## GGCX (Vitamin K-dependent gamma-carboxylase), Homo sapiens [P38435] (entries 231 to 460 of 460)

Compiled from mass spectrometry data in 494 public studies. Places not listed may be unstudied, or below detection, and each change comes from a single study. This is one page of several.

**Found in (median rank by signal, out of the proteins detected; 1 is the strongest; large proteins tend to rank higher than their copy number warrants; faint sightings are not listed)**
• skin tumor | no. 3800 of 6500 (1 study)
• jejunal enterocytes | no. 3700 of 6200 (1 study)
• BJ-5ta cells | no. 3800 of 6400 (1 study)
• thoracic aorta | no. 3900 of 6800 (1 study)
• BLM cells | no. 4200 of 7700 (1 study)
• HCT116 cells | no. 4300 of 8100 (6 studies, 3800 to 5600)
• PSN1 cells | no. 4500 of 8900 (1 study)
• HCCLM3 cells | no. 3600 of 5800 (1 study)
• fibroblasts (Homo sapiens with human cytomegalovirus) | no. 3900 of 6600 (1 study)
• SK-MEL-2 cells | no. 3900 of 6600 (1 study)
• PC-3 cells | no. 4100 of 7200 (4 studies, 1900 to 5200)
• A549 cells (Homo sapiens with Simian adenovirus Y25 with Severe acute respiratory syndrome coronavirus 2) | no. 3800 of 6400 (1 study)
• SH-SY5Y cells | no. 4600 of 9400 (5 studies, 3700 to 5900)
• HPAF-II cells | no. 3400 of 4900 (1 study)
• kidney tubulointerstitium | no. 4000 of 6800 (1 study)
• EGI-1 cells | no. 3700 of 5800 (1 study)
• THP-1 macrophages | no. 3900 of 6300 (2 studies, 3400 to 4300)
• liver metastasis | no. 4100 of 7000 (1 study)
• MCF-7 cells | no. 4300 of 7600 (10 studies, middle half 3900 to 4700)
• HT-1080 cells | no. 4500 of 8500 (2 studies, 3800 to 5300)
• GAMG cells | no. 4100 of 7000 (2 studies, 4000 to 4200)
• A375 cells | no. 4500 of 8500 (2 studies, 4000 to 5100)
• BT-549 cells | no. 4200 of 7200 (2 studies, 3400 to 5000)
• prostate cancer cells | no. 4500 of 8400 (2 studies, 3700 to 5400)
• KYSE-270 cells | no. 4500 of 8300 (1 study)
• 2-cell embryo | no. 3900 of 6100 (1 study)
• anterior lens capsule | no. 3700 of 5500 (1 study)
• THP-1 macrophages (Homo sapiens with Vaccinia virus) | no. 4200 of 7200 (1 study)
• esophagus | no. 3900 of 6000 (1 study)
• K562 cells | no. 4400 of 7700 (5 studies, 3400 to 5200)
• iPSC-derived neural cells | no. 4600 of 8300 (1 study)
• pleura | no. 3800 of 5500 (1 study)
• melanoma | no. 4400 of 7400 (2 studies, 4000 to 4700)
• iPSC-derived neurons | no. 4600 of 8100 (3 studies, 2100 to 5100)
• right atrium | no. 3700 of 5300 (1 study)
• U251 cells | no. 3800 of 5400 (1 study)
• iPSC-derived retinal pigment epithelium | no. 4500 of 7600 (1 study)
• trophectoderm-like cells | no. 4800 of 8600 (1 study)
• OVCAR-8 cells | no. 4000 of 6000 (1 study)
• pancreas | no. 4100 of 6400 (1 study)
• gastric cancer cell lines | no. 4500 of 7500 (1 study)
• A549 cells (Homo sapiens with Influenza A virus) | no. 4900 of 8800 (2 studies, 4200 to 5600)
• skin organoid epidermis | no. 4400 of 7100 (1 study)
• H1299 cells | no. 4600 of 7500 (2 studies, 4300 to 4800)
• QBI-293 cells | no. 4400 of 7000 (1 study)
• JJN-3 cells | no. 4900 of 8400 (1 study)
• LM2 cells | no. 4500 of 7100 (1 study)
• A549-hACE2 cells | no. 4300 of 6700 (1 study)
• MV4-11 cells | no. 4900 of 8400 (2 studies, 4200 to 5500)
• cerebral organoids | no. 4600 of 7300 (2 studies, 4200 to 5000)
• pancreatic tumor | no. 4900 of 8200 (2 studies, 3600 to 6200)
• A549-hACE2 cells (Homo sapiens with Severe acute respiratory syndrome coronavirus 2) | no. 4400 of 6700 (1 study)
• A-498 cells | no. 4700 of 7400 (1 study)
• tumor | no. 4300 of 6200 (1 study)
• A431 cells | no. 4900 of 8000 (2 studies, 4800 to 5100)
• Merkel cell carcinoma xenograft tumor (Homo sapiens with Mus musculus) | no. 5700 of 11000 (1 study)
• prefrontal cortex | no. 5100 of 8500 (1 study)
• NCI-H2030 cells | no. 5000 of 7900 (1 study)
• microglia | no. 4800 of 7200 (1 study)
• MelJuSo cells | no. 4600 of 6700 (1 study)
• CD4+ T cells | no. 5000 of 7700 (1 study)
• mammary xenograft tumor (Homo sapiens with Mus musculus) | no. 5100 of 8100 (1 study)
• SW480 cells | no. 5400 of 8500 (3 studies, 3100 to 5700)
• medulloblastoma | no. 5300 of 8200 (1 study)
• medulloblastoma tumor | no. 5400 of 8300 (1 study)
• NCI-H1568 cells | no. 5000 of 7200 (1 study)
• NCI-H929 cells | no. 5500 of 8500 (1 study)
• COR-L24 cells | no. 5600 of 8500 (1 study)
• Mast97 cells | no. 5900 of 8700 (1 study)
• SW1463 cells | no. 5900 of 8600 (1 study)
• colorectal tumor | no. 6500 of 10000 (1 study)

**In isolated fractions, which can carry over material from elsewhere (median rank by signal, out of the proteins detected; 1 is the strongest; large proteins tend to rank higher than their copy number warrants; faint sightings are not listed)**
• metastatic melanoma tissue, extracellular vesicles | no. 320 of 6000 (1 study)
• HEK293T cells, REEP5-positive ER membrane vesicles | no. 450 of 3700 (1 study)
• HEK293T cells, SEC61b-positive ER membrane vesicles | no. 340 of 1700 (1 study)
• liver, microsomes | no. 590 of 3800 (1 study)
• lung adenocarcinoma cell lines, membranes | no. 490 of 2200 (1 study)
• HEK293 cells, polysome fractions 9-10 | no. 630 of 2900 (1 study)
• liver, low-speed pellet | no. 760 of 3600 (1 study)
• MRC-5 cells, membranes | no. 780 of 2800 (1 study)
• glioblastoma cells, mitochondria-associated membranes | no. 1500 of 7500 (1 study)
• PC-3 cells, membranes | no. 1200 of 4600 (1 study)
• HEK293 cells, mitochondria | no. 1600 of 7000 (2 studies, 1100 to 2000)
• Huh7 cells, cytoplasm | no. 1500 of 5700 (1 study)
• HEK293T cells, microsomes | no. 1700 of 6400 (1 study)

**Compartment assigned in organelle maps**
• endoplasmic reticulum | MRC-5 cells, fibroblasts, U2OS cells, liver, HEK293 cells, SGBS adipocytes, THP-1 cells, iNeurons, A549 cells

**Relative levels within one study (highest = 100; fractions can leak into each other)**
• liver cancer cell lines 100, soft tissue cancer cell lines 91, central nervous system cancer cell lines 83, ovary cancer cell lines 78, down to haematopoietic and lymphoid cancer cell lines 31
• HCC70 cells 100, BT-549 cells 90, HCC1187 cells 89, HCC1937 cells 88, down to MCF7 cells 52
• HCC2157 cells 100, BT-549 cells 56, MDA-MB-468 cells 46, MDA-MB-231 cells 45, down to HCC1599 cells 29
• hepatocytes 100, hepatic stellate cells 9, Kupffer cells 8, liver sinusoidal endothelial cells 5
• foreskin fibroblasts 100, embryoid bodies 86, embryonic stem cells 57
• Kasumi-10 cells 100, SEM cells 93, SUP-B15 cells 92, ALL-PO cells 91, down to P12-ICHIKAWA cells 36
• SU.86.86 cells 100, KYSE-270 cells 32, COR-L24 cells 17, TT cells 14
• U2OS cells 100, RPE1 cells 74, HEK293T cells 52, HCT116 cells 29
• Hep3B cells 100, Huh7 cells 97, HepG2 cells 72, PLC/PRF/5 cells 62, down to PH5CH hepatocytes 19
• LPS141 cells 100, NCI-H1975 cells 94, MCF7 cells 90, SK-MEL-2 cells 86, down to SK-MEL-147 cells 31
• SW1990 cells 100, HPAC cells 90, MIA PaCa-2 cells 76, PANC-1 cells 65, down to AsPC-1 cells 35
• Hep3B cells 100, Huh7 cells 98, HepG2 cells 73, PLC/PRF/5 cells 62, down to PH5CH-LTm cells 11
• GIN8 cells 100, GIN28 cells 65, astrocytes 63, GIN31 cells 19
• fractions of neural stem cells: nucleus 100, whole 53, cytosol 38
• fractions of HEK293T cells: REEP5-positive ER membrane vesicles 100, microsomes 23, whole 8
• fractions of HEK293T cells: SEC61b-positive ER membrane vesicles 100, microsomes 23, whole 14
• fractions of MDA-MB-231 cells: motile vesicles 100, blebbisomes 64, large extracellular vesicles 63, small extracellular vesicles 11

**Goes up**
• human cerebral organoids derived from stem cells | day 25 vs day 0 of differentiation | 1.5× (n=4)
• extracellular vesicles isolated from the interstitium of human colon tissue | colon tumour vs non-tumour mucosa | 2.3× (n=10)
• cultured human cells | FBL knockdown vs scrambled control, 48 h | 1.4× (n=3)
• cultured human cells | FBL knockdown vs scrambled control, 96 h | 1.5× (n=3)
• cultured human cells | STM METTL3 inhibitor vs DMSO | 1.9× (n=4)
• human neocortex-derived neuroepithelial stem cell cultures | 60 days of differentiation vs undifferentiated stem cells | 2.4× (n=3)
• human neocortex-derived neuroepithelial stem cell cultures | 90 days of differentiation vs undifferentiated stem cells | 1.7× (n=3)
• human neocortex-derived neuroepithelial stem cell cultures | 120 days of differentiation vs undifferentiated stem cells | 3.1× (n=2)
• embryoid bodies differentiated from human HS980 embryonic stem cells vs human HS980 embryonic stem cells | embryoid body differentiation vs undifferentiated stem cells | 1.4× (n=3)
• human HEK293T cells | chronic heat stress 39 °C for 4 days vs 37 °C, wild type | 1.8× (n=3)
• 3D spheroids of primary human hepatocytes | serum-free substitute vs fetal bovine serum at seeding, 3 weeks culture | 1.5× (n=4)
• human HFFF-TERT fibroblasts, cell-surface glycoprotein enrichment | vaccinia virus infection (18 h) vs mock | 2.2× (n=2)
• induced hepatocytes differentiated from human iPSCs in culture vs human induced pluripotent stem cells | induced hepatocytes vs iPSCs, both control | 2.3× (n=5)
• H9 human embryonic stem cells differentiating into induced neurons by NGN2 induction | day 2 vs day 0 of neuronal differentiation | 1.3× (n=2)
• day-12 induced neurons derived from human H9 embryonic stem cells | ATG12 knockout vs wild type | 1.5× (n=3)
• human Ff-I01 iPSCs differentiated into hepatocyte-like cells in 2D culture | day 4 of differentiation vs day 0 iPSCs | 1.5× (n=2)
• human Ff-I01 iPSCs differentiated into hepatocyte-like cells in 2D culture | day 9 of differentiation vs day 0 iPSCs | 1.9× (n=3)
• human Ff-I01 iPSCs differentiated into hepatocyte-like cells in 2D culture | day 11 of differentiation vs day 0 iPSCs | 3.3× (n=3)
• human Ff-I01 iPSCs differentiated into hepatocyte-like cells in 2D culture | day 13 of differentiation vs day 0 iPSCs | 6.7× (n=3); this study has 2 more such comparisons
• fresh-frozen tumour tissue from patients with liver or bile duct cancers | hepatocellular carcinoma vs intrahepatic cholangiocarcinoma on normal liver | 6.5× (n=6)
• RIPA-soluble protein fraction of human liver tissue | alcohol-related cirrhosis vs healthy liver | 1.8× (n=11)
• human MDA-MB-231 breast cancer cells | palbociclib (7 days) vs DMSO, in serum-containing medium | 2× (n=2)
• human MDA-MB-231 breast cancer cells | palbociclib (7 days) vs DMSO, serum-free medium for the last 24 h | 2.1× (n=3)
• human pancreatic ductal adenocarcinoma cells | sotorasib (5 days) vs DMSO | 1.5× (n=3)
• human PaTu-8988T pancreatic cancer cells | 5 uM brequinar (24 h) vs DMSO | 1.5× (n=3)
• human PC3 prostate cancer cells vs human RWPE-1 benign prostate epithelial cells | PC3 prostate cancer cells vs benign RWPE-1 cells, both in MEM | 1.9× (n=3)
• human ReNcell neural stem cells differentiated into neurons | day 3 vs day 0 of neuronal induction, 2D culture | 1.3× (n=2)
• in vitro differentiated human SGBS adipocytes | 10 µM TBBPS vs DMSO (4 days) | 1.5× (n=4)
• in vitro differentiated human SGBS adipocytes | 10 µM TBBPS vs DMSO (8 days) | 2× (n=4)
• in vitro differentiated human SGBS adipocytes | 10 µM TCBPS vs DMSO (8 days) | 1.8× (n=4)
• PMA-differentiated human THP-1 macrophages vs human THP-1 cells | PMA-differentiated M0 macrophages vs undifferentiated THP-1 monocytes | 1.9× (n=3)
• human naive pluripotent stem cells differentiated in 2D culture toward trophectoderm | 2% DMSO vs N2B27 medium without DMSO | 1.6×

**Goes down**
• human A549 cells | PR8 wild-type influenza A virus infection vs mock | quantified only in mock (n=6)
• human A549-ACE2 cells | SARS-CoV-2 infection (24 h) vs uninfected | 1.3× (n=2)
• differentiated polarized monolayers of human ARPE-19 cells | LPS (24 h) vs untreated | 1.6× (n=3)
• primary human brain astrocytes cultured from healthy cortical tissue | SARS-CoV-2 infection vs mock | 1.3× (n=3)
• primary human brain astrocytes cultured from healthy cortical tissue | HIV-1 and SARS-CoV-2 co-infection vs mock | 1.3× (n=3)
• human C3A hepatocellular carcinoma cells | 3D culture vs 2D culture | 1.6× (n=3)
• human CHLA-25 Ewing sarcoma cells with doxycycline-inducible EWSR1-ERG shRNA | doxycycline-induced EWSR1-ERG knockdown vs untreated | 1.6× (n=3)
• esophageal biopsies from humans | Barrett's esophagus vs normal esophagus | 1.7× (n=5)
• human HCT116 cells | indisulam (24 h) vs DMSO | 1.6× (n=6)
• human HCT116 colorectal cancer cells | CSC-enriched spheroids in serum-free 3D culture vs adherent parental cells in serum-containing medium | 38× (n=3)
• human HEK293 wild-type cells | hypoxia (1% O2, 1 week) vs normoxia (21% O2) | 1.8× (n=3)
• lysosomes purified from human HEK293T cells | LYSET knockout vs wild type | 2.3× (n=3)
• hepatic progenitor cells (day 9 of differentiation) derived from human embryonic stem cells | HNF4A DNA-binding domain deletion vs wild type, at day 9 | 1.8× (n=4)
• immature hepatocytes (day 16 of differentiation) derived from human embryonic stem cells | HNF4A DNA-binding domain deletion vs wild type, at day 16 | 1.9× (n=4)
• human HepG2 hepatoma cells | diclofenac plus interleukin-6 vs interleukin-6 alone | 1.8× (n=3)
• human HepG2 hepatoma cells | diclofenac vs DMSO vehicle | 1.8× (n=3)
• human HT-29 colorectal adenocarcinoma cells | 25 µM mitragynine (24 h) vs DMSO vehicle | 1.7× (n=5)
• human HT-29 colorectal adenocarcinoma cells | 50 µM mitragynine (24 h) vs DMSO vehicle | 1.8× (n=5)
• H9 human embryonic stem cells differentiating into induced neurons by NGN2 induction | day 8 vs day 0 of neuronal differentiation | 1.5× (n=2)
• H9 human embryonic stem cells differentiating into induced neurons by NGN2 induction | day 10 vs day 0 of neuronal differentiation | 1.5× (n=2)
• H9 human embryonic stem cells differentiating into induced neurons by NGN2 induction | day 12 vs day 0 of neuronal differentiation | 1.5× (n=2)
• human iPSC-derived cells carrying doxycycline-inducible NGN2, cultured feeder-free | day 14 of neuronal induction vs undifferentiated iPSCs | 3× (n=3)
• human KOLF2.1J iPSCs differentiated into neurons in culture | day 7 of neuronal differentiation vs undifferentiated iPSCs | 2.7× (n=5)
• human KOLF2.1J iPSCs differentiated into neurons in culture | day 10 of neuronal differentiation vs undifferentiated iPSCs | 5.1× (n=5)
• human KOLF2.1J iPSCs differentiated into neurons in culture | day 14 of neuronal differentiation vs undifferentiated iPSCs | 5.1× (n=5)
• human KOLF2.1J iPSCs differentiated into neurons in culture | day 21 of neuronal differentiation vs undifferentiated iPSCs | 4.7× (n=5)
• human KOLF2.1J iPSCs differentiated into neurons in culture | day 28 of neuronal differentiation vs undifferentiated iPSCs | 6.3× (n=5)
• human jejunal enteroids derived from adult stem cells | basal-out suspension culture vs Matrigel culture, both in differentiation medium for 6 days | 2.2× (n=4)
• human jejunal enteroids derived from adult stem cells | apical-out suspension culture vs Matrigel culture, both in differentiation medium for 6 days | 2.9× (n=4)
• human JMSU1 bladder cancer cells | erdafitinib-resistant vs parental | 1.6× (n=3)
• immortalized human KM155C25 skeletal muscle satellite cells | differentiation day 1 (24 h) vs proliferating myoblasts (day -1) | 1.3× (n=3)
• immortalized human KM155C25 skeletal muscle satellite cells | differentiation day 2 (48 h) vs proliferating myoblasts (day -1) | 1.3× (n=3)
• immortalized human KM155C25 skeletal muscle satellite cells | differentiation day 3 (72 h) vs proliferating myoblasts (day -1) | 1.3× (n=3)
• immortalized human KM155C25 skeletal muscle satellite cells | differentiation day 4 (96 h) vs proliferating myoblasts (day -1) | 1.5× (n=3)
• RIPA-soluble protein fraction of human liver tissue | severe alcohol-related hepatitis vs alcohol-related cirrhosis | 2.8× (n=12)
• human LNCaP cells | compound T (48 h) vs DMSO | 4.8× (n=3)
• soluble nuclear fraction of human MB135 myoblasts with inducible PABPN1 Ala16 | doxycycline-induced expanded PABPN1 (Ala16) vs vehicle | 2.1× (n=3)
• human MCF7 breast cancer cells | tamoxifen-resistant (TAMR) vs parental, both serum-starved and unstimulated | 2× (n=3)
• human MDA-MB-231 breast cancer cells | PLXNB2 siRNA knockdown vs control siRNA, both as clusters | 1.5× (n=3)
• human MDA-MB-231 breast cancer cells | CD44 siRNA knockdown vs control | 1.3× (n=3)
• primary human myotubes differentiated in culture from skeletal muscle myoblasts in serum-free medium | day 10 vs day 1 of differentiation, without IGF1 | 2.6× (n=4)
• primary human myotubes differentiated in culture from skeletal muscle myoblasts in serum-free medium | day 10 vs day 1 of differentiation, with IGF1 | 2.2× (n=4)
• human NCI-H1944 lung adenocarcinoma cells | IFN-γ (48 h) vs no IFN-γ, both with negative control siRNA | 1.7× (n=3)
• human NCI-H1944 lung adenocarcinoma cells | IFN-γ (48 h) vs no IFN-γ, both with PTP4A1 siRNA | 1.3× (n=3)
• human OE33 oesophageal adenocarcinoma cells | radioresistant OE33R vs parental radiosensitive OE33P | 1.5× (n=4)
• human PC3 cells | compound T (48 h) vs DMSO | 2.7× (n=3)
• primary human hepatocytes in culture | diclofenac (6 h) vs untreated | 1.9× (n=3)
• primary human hepatocytes in culture | interleukin-6 plus diclofenac vs interleukin-6 alone (6 h) | 2× (n=3)
• human PSN1 pancreatic cancer cells | JNJ-64619178 plus indisulam (96 h) vs DMSO | 2.7× (n=8)
• human induced pluripotent stem cell-derived retinal pigment epithelium monolayers | 12 h after enzymatic dissociation vs undissociated monolayer | 1.3× (n=3)
• human induced pluripotent stem cell-derived retinal pigment epithelium monolayers | 48 h after enzymatic dissociation vs undissociated monolayer | 1.3× (n=3)
• in vitro differentiated human SGBS adipocytes | 10 µM TBBPA vs DMSO (4 days) | 2.3× (n=4)
• in vitro differentiated human SGBS adipocytes | 10 µM TCBPA vs DMSO (4 days) | 1.8× (n=4)
• in vitro differentiated human SGBS adipocytes | 10 µM TBBPA vs DMSO (8 days) | 3.3× (n=4)
• in vitro differentiated human SGBS adipocytes | 10 µM TCBPA vs DMSO (8 days) | 1.7× (n=4)
• human SH-SY5Y neuroblastoma cells | differentiated vs undifferentiated, wild type | quantified only in Undiff WT (n=3)
• human U-2 OS osteosarcoma cells | 32 °C vs 37 °C in non-silencing control cells | 5.7× (n=4)
• human U-2 OS osteosarcoma cells | 32 °C vs 37 °C in CPSF6 knockdown cells | 4.3× (n=4)
• human U2OS cells | Bardoxolone vs DMSO | 1.6× (n=4)
• primary human umbilical vein endothelial cells (HUVEC) | 1 mM glyoxal (48 h) vs untreated | 1.5× (n=4)
• human umbilical vein endothelial cells (HUVEC) cultured under flow or static conditions | laminar shear stress vs static | 1.6× (n=4)
• human umbilical vein endothelial cells (HUVEC) cultured under flow or static conditions | oscillatory shear stress vs static | 1.6× (n=4)
• human UM-Chor1 chordoma cells expressing Cas9 | TBXT-inhibiting DARPin D4 vs control DARPin E3_5, both with IGFBP3 knockout | 1.8× (n=3)
• tissue-engineered human veins | reconditioning with whole blood vs decellularized | 1.7× (n=15)

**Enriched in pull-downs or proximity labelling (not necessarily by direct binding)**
• anti-HA pull-downs from human A549 cells constitutively expressing HA-tagged proteins | HA-calnexin pull-down vs HA tag alone, mock-infected | quantified only in CNX mock (n=4)
• anti-FLAG pull-downs from human HaCaT keratinocytes expressing FLAG-tagged dengue virus envelope protein | wild-type envelope pull-down vs control pull-down | 3.7× (n=3)
• anti-GFP pull-downs from human HEK293T cells transiently expressing split-Venus fragments | FAM134C homodimer pull-down vs Venus fragments alone | quantified only in FAM134C homodimer (n=3)
• anti-GFP BiCAP pull-downs from human HEK293T cells co-expressing V1 and V2 constructs | FAM134B BiCAP pull-down vs control vector pull-down | quantified only in FAM134B (n=3)
• anti-GFP BiCAP pull-downs from human HEK293T cells co-expressing V1 and V2 constructs | FAM134B BiCAP pull-down vs control vector pull-down, both with Torin 1 | quantified only in FAM134B Torin (n=3)
• streptavidin pull-downs of biotinylated proteins from human HEK293T cells transiently expressing APEX2 fusion proteins | GPER1-APEX2 proximity labelling vs APEX2-NES control | 8.4× (n=3)
• streptavidin pull-downs of biotinylated proteins from human HEK293T cells transiently expressing APEX2 fusion proteins | GPER1-APEX2 with estradiol vs APEX2-NES control | 11× (n=3)
• human HEK293T cells expressing EMC3-mScarlet epitope-tag constructs | ER-tag anti-HA IP vs control-tag IP | 59× (n=3)
• streptavidin pull-downs from ER membrane fractions of human HEK293T cells treated with oleic acid | TurboID-TMEM120A vs TurboID-NES | 7.9× (n=3)
• anti-HA pull-downs from human HT29 colorectal cancer cells with doxycycline-induced transgene | POU5F1B-HA pull-down vs GFP control | 3.2× (n=3)
• anti-FLAG pull-downs from human Huh7 cells | ATG7(2) pull-down vs empty vector pull-down | 2.1× (n=3)
• anti-FLAG pull-downs from human Huh7 cells | ATG7(2) pull-down vs uninduced control pull-down | 2.1× (n=3)
• GFP-Trap pull-downs from lentivirally transduced human HUVECs | mEGFP-SEC22B pull-down vs mEGFP alone pull-down | 21× (n=3)
• streptavidin-enriched proteins from human SJSA-1 cells photo-crosslinked with clickable probes | probe 2 vs Navtemadlin alone without probe | quantified only in Probe 2 (n=4)

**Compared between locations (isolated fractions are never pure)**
• Homo sapiens CD4+ T cells | membrane/organelle fraction vs cytosol, resting cells | 2.2× higher (n=3)
• cortical brain tissue of healthy adult humans | isolated cerebral vessels vs bulk cortical tissue | 6.2× higher (n=4)
• Homo sapiens | cultured fibroblasts vs cultured keratinocytes | 3× higher (n=5)
• Homo sapiens | foreskin fibroblasts vs H9 embryonic stem cells | 1.3× higher (n=3)
• Homo sapiens | foreskin fibroblasts vs HS980 embryonic stem cells | 1.7× higher (n=3)
• human HEK293T cells expressing cleavable epitope-tagged REEP5 | microsomes vs cell lysate | 2.5× higher (n=3)
• human HEK293T cells expressing cleavable epitope-tagged SEC61b | microsomes vs cell lysate | 1.4× higher (n=3)
• Homo sapiens | hepatic stellate cells vs hepatocytes | 11× lower (n=3)
• Homo sapiens | HepG2 cells vs PH5CH hepatocytes | 3.8× higher (n=3)
• Homo sapiens | HLE cells vs PH5CH hepatocytes | 2.3× higher (n=3)
• Homo sapiens | Huh-7 Lunet hepatoma cells vs HEK293 cells | quantified only in Huh-7 Lunet (n=4)
• Homo sapiens | liver sinusoidal endothelial cells vs hepatocytes | 21× lower (n=3)
• extracellular vesicles from human MDA-MB-231 breast cancer cells | MoVes vs small EVs | 9.7× higher (n=3)
• human neural stem cells | nucleus vs cytosol | 2.6× higher (n=4)
• Homo sapiens | ductal organoids vs exocrine tissue | quantified only in Ductal organoids (n=2)

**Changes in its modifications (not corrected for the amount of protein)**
• S26 phosphorylation (P38435): human PANC-1 pancreatic carcinoma cells | vvDD-IL2 vaccinia virus infection vs mock | 3.7× higher (n=4)
• S7 phosphorylation (P38435): human OVCAR5 ovarian cancer cells | cisplatin for 24 h vs untreated, V5-CT45 cells | 3.4× lower (n=4)
• S7 phosphorylation (P38435): human RPE-1 retinal pigment epithelial cells | DYRK1A(WT)-SFB overexpression vs parental | 1.4× lower (n=4)